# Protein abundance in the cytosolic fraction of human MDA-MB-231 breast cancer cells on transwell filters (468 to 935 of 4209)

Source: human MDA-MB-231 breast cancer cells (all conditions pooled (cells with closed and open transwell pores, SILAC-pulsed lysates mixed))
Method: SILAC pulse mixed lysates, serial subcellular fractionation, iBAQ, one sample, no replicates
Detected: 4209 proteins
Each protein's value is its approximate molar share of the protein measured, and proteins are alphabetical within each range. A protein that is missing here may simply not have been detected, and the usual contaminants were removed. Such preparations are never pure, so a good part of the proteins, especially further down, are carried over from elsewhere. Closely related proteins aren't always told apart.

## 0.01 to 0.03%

| gene | annotated in |
| --- | --- |
| AARS1 | cytoplasm and nucleus |
| ABCE1 | cytoplasm and mitochondrion |
| ABCF1 | cytoplasm and nucleus |
| ABHD14B | cytoplasm and nucleus |
| ABRACL |  |
| ACAT2 | cytoplasm and cytosol |
| ACO1 | cytoplasm and cytosol |
| ACP1 | cytoplasm |
| ACTR1A | cytoplasm and cytoskeleton |
| ADI1 | cytoplasm and nucleus |
| ADK | nucleus and cytoplasm |
| ADRM1 | cytoplasm and nucleus |
| ADSL |  |
| AHSA1 | cytoplasm and cytosol |
| AIMP1 | nucleus and cytoplasm |
| AIP | cytoplasm |
| AK1 | cytoplasm |
| AKR1C3 | cytoplasm |
| ALDH7A1 | cytoplasm and cytosol |
| ANXA11 | cytoplasm and melanosome |
| ANXA7 |  |
| AP2B1 | cell membrane and membrane |
| APEH | cytoplasm |
| ARCN1 | cytoplasm and Golgi |
| ARL2 | mitochondrion and cytoplasm |
| ARL3 | Golgi and cytoplasm |
| ARPC5 | cytoplasm and cytoskeleton |
| ARPC5L | cytoplasm and cytoskeleton |
| ASNS |  |
| ATP1A1 | cell membrane and basolateral cell membrane |
| ATP5F1A | mitochondrion and cell membrane |
| ATP5F1B | mitochondrion |
| ATP6V1G1 | apical cell membrane |
| B2M | secreted and cell surface |
| BAG2 |  |
| BANF1 | nucleus and chromosome |
| BCAP31 | endoplasmic reticulum |
| BLVRA | cytoplasm and cytosol |
| BTF3 | cytoplasm and nucleus |
| BZW1 |  |
| C1QBP | mitochondrion and nucleus |
| CAD | cytoplasm and nucleus |
| CALB2 | synapse and cell projection |
| CAND1 | cytoplasm and nucleus |
| CANX | endoplasmic reticulum and mitochondrion |
| CAPN1 | cytoplasm and cell membrane |
| CAPRIN1 | cytoplasm and cytoplasmic ribonucleoprotein granule |
| CAPZA2 |  |
| CARHSP1 | cytoplasm and p-body |
| CARS1 | cytoplasm |
| CBR3 | cytoplasm |
| CCDC124 | cytoplasm and cytoskeleton |
| CD44 | cell membrane and cell projection |
| CD81 | cell membrane and basolateral cell membrane |
| CD9 | cell membrane and membrane |
| CDA |  |
| CHMP4B | cytoplasm and cytosol |
| CHMP5 | cytoplasm and cytosol |
| CHORDC1 |  |
| CIAO2B | nucleus and cytoplasm |
| CKAP4 | endoplasmic reticulum and cell membrane |
| CKB | cytoplasm and cytosol |
| CKS1B |  |
| CLTB | cytoplasmic vesicle membrane and membrane |
| CMBL | cytoplasm and cytosol |
| CMPK1 | nucleus and cytoplasm |
| CNBP | nucleus and cytoplasm |
| CNN2 |  |
| COPA | cytoplasm and Golgi |
| COPB1 | cytoplasm and Golgi |
| COPB2 | cytoplasm and cytosol |
| COPE | cytoplasm and Golgi |
| COPG1 | cytoplasm and Golgi |
| CORO1B | cytoplasm and cytoskeleton |
| CPNE3 | nucleus and cytoplasm |
| CRK | cytoplasm and cell membrane |
| CSNK2A1 | nucleus |
| CTPS1 | cytoplasm and cytosol |
| CTTN | cytoplasm and cytoskeleton |
| CYCS | mitochondrion |
| CYRIB | membrane and mitochondrion |
| CZIB |  |
| DBI | endoplasmic reticulum and Golgi |
| DBNL | cytoplasm and cytoskeleton |
| DCTN2 | cytoplasm and cytoskeleton |
| DDAH2 | cytoplasm and mitochondrion |
| DDB1 | cytoplasm and nucleus |
| DDT/DDTL | cytoplasm |
| DDX39B | nucleus and cytoplasm |
| DDX3X/DDX3Y | cell membrane and nucleus |
| DDX5 | nucleus and nucleolus |
| DNAJC8 | nucleus |
| DNAJC9 | nucleus and cytoplasm |
| DNPH1 | cytoplasm and nucleus |
| DR1 | nucleus |
| DUSP3 | nucleus and cytoplasm |
| DYNC1H1 | cytoplasm and cytoskeleton |
| DYNLRB1/DYNLRB2 | cytoplasm and cytoskeleton |
| EDF1 | cytoplasm and nucleus |
| EEF1E1 | cytoplasm and cytosol |
| EIF1AX/EIF1AY | cytoplasm |
| EIF3A | cytoplasm |
| EIF3B | cytoplasm and stress granule |
| EIF3C/EIF3CL | cytoplasm |
| EIF3D | cytoplasm |
| EIF3E | cytoplasm and nucleus |
| EIF3H | cytoplasm |
| EIF3I | cytoplasm |
| EIF3J | cytoplasm |
| EIF3K | nucleus and cytoplasm |
| EIF3L | cytoplasm |
| EIF3M | cytoplasm |
| EIF4A3 | nucleus and cytoplasm |
| EIF4B |  |
| EIF4E | cytoplasm and p-body |
| EIF4G1 | cytoplasm and nucleus |
| EIF5 | cytoplasm |
| ENOPH1 | cytoplasm and nucleus |
| EPRS1 | cytoplasm and cytosol |
| EPS8L2 | cytoplasm and cell projection |
| ERH | nucleus |
| ERP44 | endoplasmic reticulum |
| ESD | cytoplasm and cytoplasmic vesicle |
| ETF1 | cytoplasm |
| FADD | cytoplasm |
| FAM114A1 | cytoplasm |
| FAU | cytoplasm and nucleus |
| FEN1 | nucleus and nucleolus |
| FH | mitochondrion and cytoplasm |
| FKBP3 | nucleus |
| FUS | nucleus |
| G3BP1 | cytoplasm and cytosol |
| G3BP2 | cytoplasm and stress granule |
| GALE |  |
| GALK1 |  |
| GANAB | endoplasmic reticulum and Golgi |
| GART |  |
| GCLM |  |
| GDI1 | cytoplasm and Golgi |
| GET3 | cytoplasm and endoplasmic reticulum |
| GGCT |  |
| GLOD4 | mitochondrion |
| GLRX | cytoplasm |
| GLRX3 | cytoplasm and cytosol |
| GNAI2 | cytoplasm and cytoskeleton |
| GNB1 |  |
| GNB2 | cytoplasm and perinuclear region |
| GNG12 | cell membrane |
| GRB2 | nucleus and cytoplasm |
| GRHPR |  |
| GSPT1 |  |
| GSS |  |
| GSTM1 | cytoplasm |
| H1-0 | nucleus and chromosome |
| H2BC17 | nucleus and chromosome |
| HEBP1 | cytoplasm |
| HGS | cytoplasm and early endosome membrane |
| HMGB3 | nucleus and chromosome |
| HNRNPA3 | nucleus |
| HNRNPAB | nucleus and cytoplasm |
| HNRNPC | nucleus |
| HNRNPF | nucleus and nucleoplasm |
| HNRNPR | nucleus and microsome |
| HSP90AB2P | cytoplasm |
| HSPA9 | mitochondrion and nucleus |
| HSPE1 | mitochondrion |
| IARS1 | cytoplasm and cytosol |
| IDH1 | cytoplasm and cytosol |
| IDI1 | peroxisome |
| IFT25 | cell projection and cilium |
| ILF2 | nucleus and nucleolus |
| ILF3 | nucleus and nucleolus |
| IMPA1 | cytoplasm |
| IPO5 | cytoplasm and nucleus |
| IPO7 | cytoplasm and nucleus |
| ISG15 | cytoplasm and secreted |
| ITGA3 | cell membrane and cell projection |
| ITGB1 | cell membrane and cell projection |
| JPT2 | cytoplasm and nucleus |
| KARS1 | cytoplasm and cytosol |
| KIF5B | cytoplasm and cytoskeleton |
| KPNA2 | cytoplasm and nucleus |
| KRT19 |  |
| KRT7 | cytoplasm |
| LAP3 | cytoplasm |
| LARS1 | cytoplasm |
| LRRFIP1 | nucleus and cytoplasm |
| LSM2 | nucleus |
| LSM5 | nucleus |
| LUC7L2/FMC1 | nucleus and nucleoplasm |
| LZIC |  |
| MAGED2 |  |
| MAGOHB | nucleus |
| MAP1B | cytoplasm and cytoskeleton |
| MAP4 | cytoplasm and cytoskeleton |
| MAPK1 | cytoplasm and cytoskeleton |
| MAPK14 | cytoplasm and nucleus |
| MARCKSL1 | cytoplasm and cytoskeleton |
| MARS1 | cytoplasm and cytosol |
| MAT2B |  |
| MT2A |  |
| MTFR1L | mitochondrion |
| MVP | cytoplasm and nucleus |
| MYADM | membrane |
| NAA10 | cytoplasm and nucleus |
| NAA50 | cytoplasm and nucleus |
| NAE1 | cell membrane |
| NAGK |  |
| NASP | cytoplasm and nucleus |
| NEDD8 | nucleus |
| NHERF1 | cytoplasm and apical cell membrane |
| NIT2 | cytoplasm |
| NMT1 | cytoplasm and cytosol |
| NNMT | cytoplasm |
| NPC2 | secreted and endoplasmic reticulum |
| NQO2 | cytoplasm |
| NUCKS1 | nucleus and chromosome |
| NUDCD1 | cytoplasm and nucleus |
| NUDCD2 | chromosome and centromere |
| NUDT1 | cytoplasm and cytosol |
| OGFR | cytoplasm and nucleus |
| OXSR1 | cytoplasm |
| PACSIN2 | cytoplasm and cytoskeleton |
| PAFAH1B1 | cytoplasm and cytoskeleton |
| PAWR | cytoplasm and nucleus |
| PBDC1 |  |
| PCBP2 | nucleus and cytoplasm |
| PCNP | nucleus |
| PDIA4 | endoplasmic reticulum and melanosome |
| PDIA6 | endoplasmic reticulum and cell membrane |
| PDXK | cytoplasm and cytosol |
| PEPD |  |
| PFDN6 |  |
| PFKL | cytoplasm |
| PGM2 | cytoplasm and cytosol |
| PGM3 |  |
| PHB2 | mitochondrion and cytoplasm |
| PHPT1 | cytoplasm |
| PIN1 | nucleus and cytoplasm |
| PITPNB | Golgi and endoplasmic reticulum |
| POLR1C | nucleus and nucleolus |
| POLR2H | nucleus and nucleolus |
| PPM1G | cytoplasm and membrane |
| PPP1CB | cytoplasm and nucleus |
| PPP2R2A |  |
| PPP2R5D | cytoplasm and nucleus |
| PPP3CA | cytoplasm and cell membrane |
| PPP5C | nucleus and cytoplasm |
| PPP6C | mitochondrion and cytoplasm |
| PRDX4 | cytoplasm and endoplasmic reticulum |
| PRPS1 |  |
| PRPS2 |  |
| PSMB5 | cytoplasm and nucleus |
| PSMB7 | cytoplasm and nucleus |
| PSMB8 | cytoplasm and nucleus |
| PSMC4 | cytoplasm and nucleus |
| PSMD1 |  |
| PSMD10 | cytoplasm and nucleus |
| PSMD12 |  |
| PSMD14 |  |
| PSMD5 |  |
| PSMD6 |  |
| PSMD7 |  |
| PSMD8 |  |
| PSMD9 |  |
| PSME3 | nucleus and cytoplasm |
| PSMG1 | cytoplasm and endoplasmic reticulum |
| PSPH | cytoplasm and cytosol |
| PTBP1 | nucleus |
| PTGR1 | cytoplasm |
| PTPA | cytoplasm and nucleus |
| PTRHD1 |  |
| PUDP |  |
| PYGL | cytoplasm and cytosol |
| QARS1 | cytoplasm and cytosol |
| RAB10 | cytoplasmic vesicle membrane and Golgi |
| RAB11B/RAB11A | recycling endosome membrane and cytoplasmic vesicle |
| RAB14 | recycling endosome and early endosome membrane |
| RAB5C | cell membrane and early endosome membrane |
| RAB6A | Golgi and cytoplasmic vesicle |
| RAB7A | cytoplasmic vesicle and phagosome membrane |
| RAC1/RAC3 | cell membrane and melanosome |
| RANGAP1 | cytoplasm and nucleus |
| RAP1B/RAP1BL | cell membrane and cytoplasm |
| RAP1GDS1 | cytoplasm and cytosol |
| RBM8A | nucleus and cytoplasm |
| RBMX | nucleus |
| RDX | cell membrane and cytoplasm |
| RGS10 | cytoplasm and cytosol |
| RHOC | cell membrane and cleavage furrow |
| RNPEP | secreted |
| RPA2 | nucleus and pml body |
| RPL32 | cytoplasm |
| RPL37A | cytoplasm |
| SEC13 | cytoplasmic vesicle and copii-coated vesicle membrane |
| SEPTIN11 | cytoplasm and cytoskeleton |
| SEPTIN2 | cytoplasm and cytoskeleton |
| SEPTIN7 | cytoplasm and chromosome |
| SGTA | cytoplasm and nucleus |
| SH3BGRL | cytoplasm and cytosol |
| SH3GL1 | cytoplasm and early endosome membrane |
| SLC2A1 | cell membrane and melanosome |
| SMAP |  |
| SND1 | cytoplasm and nucleus |
| SNRPA | nucleus |
| SNRPF | cytoplasm and cytosol |
| SNRPG/SNRPGP15 | cytoplasm and cytosol |
| SNX3 | early endosome and cytoplasmic vesicle |
| SNX6 | early endosome and early endosome membrane |
| SOD1 | cytoplasm and nucleus |
| SORD | mitochondrion and cell projection |
| SPTAN1 | cytoplasm and cytoskeleton |
| SPTBN1 | cytoplasm and cytoskeleton |
| SQSTM1 | cytoplasmic vesicle and autophagosome |
| SRSF2 | nucleus and nucleoplasm |
| SRSF3 | nucleus and cytoplasm |
| SRSF6 | nucleus |
| SRSF7 | nucleus and cytoplasm |
| SSBP1 | mitochondrion |
| SSR3 | endoplasmic reticulum |
| STAM | cytoplasm and early endosome membrane |
| SUGT1 | cytoplasm and nucleus |
| SUMO1 | nucleus and cytoplasm |
| SWAP70 | cytoplasm and cell membrane |
| SYNCRIP | cytoplasm and microsome |
| SYNGR2 | cytoplasmic vesicle membrane and cytoplasmic vesicle |
| TAX1BP3 | cytoplasm and nucleus |
| TES | cytoplasm and cell junction |
| TFG | endoplasmic reticulum |
| THOP1 | cytoplasm |
| TM9SF4 | membrane and Golgi |
| TMED10 | endoplasmic reticulum and Golgi |
| TMOD3 | cytoplasm and cytoskeleton |
| TMSB10 | cytoplasm and cytoskeleton |
| TNPO1 | cytoplasm and nucleus |
| TPD52 |  |
| TPM1 | cytoplasm and cytoskeleton |
| TRIP10 | cytoplasm and cytoskeleton |
| TRMT112 | nucleus and nucleoplasm |
| TTC1 |  |
| TUBB2A | cytoplasm and cytoskeleton |
| TUBB8/TUBB8B | cytoplasm and cytoskeleton |
| TWF2 | cytoplasm and cytoskeleton |
| TYMS | nucleus and cytoplasm |
| UAP1 | cytoplasm and cytosol |
| UBE2D3/UBE2D2 | cell membrane and endosome membrane |
| UBE2K | cytoplasm |
| UBQLN1 | cytoplasm and nucleus |
| UBXN1 | cytoplasm |
| UGDH |  |
| UGP2 | cytoplasm |
| UROD | cytoplasm and cytosol |
| USO1 | cytoplasm and cytosol |
| USP5 | cytoplasm and stress granule |
| VAMP3 | early endosome membrane and recycling endosome membrane |
| VAMP8 | lysosome and early endosome membrane |
| VARS1 |  |
| VASP | cytoplasm and cytoskeleton |
| VAT1 | cytoplasm and mitochondrion |
| VBP1 | cytoplasm and nucleus |
| VDAC1 | mitochondrion and cell membrane |
| VDAC2 | mitochondrion and membrane |
| VPS26A | cytoplasm and endosome membrane |
| VPS29 | cytoplasm and membrane |
| VPS35 | cytoplasm and membrane |
| XPO1 | cytoplasm and nucleus |
| XRCC5 | nucleus and nucleolus |
| YARS1 | cytoplasm and nucleus |
| ZYX | cytoplasm and cytoskeleton |

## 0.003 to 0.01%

| gene | annotated in |
| --- | --- |
| ACBD3 | Golgi and mitochondrion |
| AKR1A1 | cytoplasm and cytosol |
| ALYREF | nucleus and cytoplasm |
| ARF5 | Golgi and cytoplasm |
| ARF6 | cytoplasm and cytosol |
| ARHGAP1 | cytoplasm |
| ARL1 | Golgi and membrane |
| ATP6V1B2 | apical cell membrane and melanosome |
| BPNT1 |  |
| CALD1 | cytoplasm and cytoskeleton |
| CAP2 | cell membrane |
| CBFB | nucleus |
| CLEC3B | secreted |
| COPS4 | cytoplasm and nucleus |
| COPS6 | nucleus and cytoplasm |
| CORO1C | cell membrane and cell projection |
| DCPS | cytoplasm and nucleus |
| DDX1 | nucleus and cytoplasm |
| DFFA | cytoplasm |
| DNAJA1 | membrane and cytoplasm |
| DRG1 | nucleus and cytoplasm |
| DTD1 | nucleus and cytoplasm |
| DYNC1LI1 | cytoplasm and chromosome |
| DYNLT1 | Golgi and cytoplasm |
| EIF2B1 | cytoplasm and cytosol |
| EIF5B | cytoplasm |
| ESYT1 | endoplasmic reticulum and cell membrane |
| FAM50A | nucleus |
| FARSB | cytoplasm |
| FBP1 |  |
| FXR1 | cytoplasm and cytoplasmic ribonucleoprotein granule |
| GLTP | cytoplasm |
| GMPS | cytoplasm and cytosol |
| GNG5 | cell membrane |
| GNPDA1 | cytoplasm |
| GPS1 | cytoplasm and nucleus |
| GSR | mitochondrion and cytoplasm |
| HEXIM1 | nucleus and cytoplasm |
| HMBS | cytoplasm and cytosol |
| IAH1 |  |
| IFIT3 | cytoplasm and mitochondrion |
| ITPA | cytoplasm |
| KLC1 | cell projection and growth cone |
| LRRC47 |  |
| MAP1LC3B/MAP1LC3B2 | cytoplasmic vesicle and autophagosome membrane |
| MAP2K2 | cytoplasm and membrane |
| METAP2 | cytoplasm |
| MPST | cytoplasm and mitochondrion |
| MYO6 | Golgi and nucleus |
| NAA15 | cytoplasm and nucleus |
| NAPA | cell membrane |
| NDRG3 |  |
| NONO | nucleus and nucleolus |
| NRBP1 | cytoplasm and cell cortex |
| NSUN2 | nucleus and nucleolus |
| PDLIM5 | postsynaptic density and presynapse |
| PFAS | cytoplasm |
| PHB1 | mitochondrion and nucleus |
| PHYHD1 |  |
| PNPO |  |
| PPM1F |  |
| PPP1R2/PPP1R2B |  |
| PPP3R1 | cytoplasm and cytosol |
| PPP4C | cytoplasm and nucleus |
| PREP | cytoplasm |
| PRKAR1A | cell membrane |
| PRKAR2A | cytoplasm and cell membrane |
| PTPN11 | cytoplasm and nucleus |
| PXN | cytoplasm and cytoskeleton |
| RAB1B | cytoplasm and membrane |
| RBBP9 |  |
| RELA | nucleus and cytoplasm |
| RO60 | cytoplasm |
| RPE |  |
| RPN1 | endoplasmic reticulum and melanosome |
| RPN2 | endoplasmic reticulum |
| RPRD1B | nucleus |
| RRBP1 | endoplasmic reticulum |
| RTCB | nucleus and cytoplasm |
| RTRAF | nucleus and cytoplasm |
| SARNP | nucleus |
| SLC3A2 | apical cell membrane and cell membrane |
| SNRPD3 | cytoplasm and cytosol |
| SNX12 | membrane |
| SPR | cytoplasm |
| SURF4 | endoplasmic reticulum and Golgi |
| TCEAL3/TCEAL6/TCEAL5 | nucleus |
| TOMM34 | cytoplasm and mitochondrion |
| TRA2B | nucleus |
| TRIM25 | cytoplasm and stress granule |
| TRIR |  |
| TTLL12 | cytoplasm and midbody |
| TUBA4A | cytoplasm and cytoskeleton |
| TWF1 | cytoplasm and cytoskeleton |
| UBA6 |  |
| UBAP2L | nucleus and chromosome |
| UBE2H |  |
| WDR77 | nucleus and cytoplasm |
| XPNPEP1 | cytoplasm and cytosol |